SPBC2F12.03c (Uncharacterized serine-rich protein C2F12.03c) in Schizosaccharomyces pombe

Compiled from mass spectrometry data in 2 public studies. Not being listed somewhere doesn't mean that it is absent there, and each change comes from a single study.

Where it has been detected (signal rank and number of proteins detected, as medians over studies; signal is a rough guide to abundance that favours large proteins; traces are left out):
• cultured cells — rank 1900 of 3600 (1 study)

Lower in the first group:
• phosphate-free medium for 8 h vs before starvation [Schizosaccharomyces pombe whole-cell lysates]: 1.6×
• phosphate-free medium for 12 h vs before starvation [Schizosaccharomyces pombe whole-cell lysates]: 1.9×
• phosphate-free medium for 24 h vs before starvation [Schizosaccharomyces pombe whole-cell lysates]: 2.4×